Title: CTHT_0048550 (RRM domain-containing protein), Chaetomium thermophilum [G0SB16]

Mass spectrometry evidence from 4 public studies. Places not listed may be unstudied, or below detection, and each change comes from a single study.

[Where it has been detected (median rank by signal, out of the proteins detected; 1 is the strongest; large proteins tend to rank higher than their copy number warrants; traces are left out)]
• mycelium | no. 490 of 3700 (1 study)
• cultured cells | no. 780 of 5000 (1 study)

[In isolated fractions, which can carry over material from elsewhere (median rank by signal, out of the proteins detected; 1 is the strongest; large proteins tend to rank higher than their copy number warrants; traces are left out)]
• cultured cells, high-molecular-weight SEC fractions | no. 600 of 3000 (1 study)

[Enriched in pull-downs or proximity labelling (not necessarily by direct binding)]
• ribosome-pellet fraction of anti-FLAG pull-downs from Chaetomium thermophilum membranes; SND3-TwinStrep/CCDC47-FLAG pull-down vs wild-type control pull-down, both in the ribosome-pellet fraction: quantified only in SND3/CCDC47 pellet (n=4)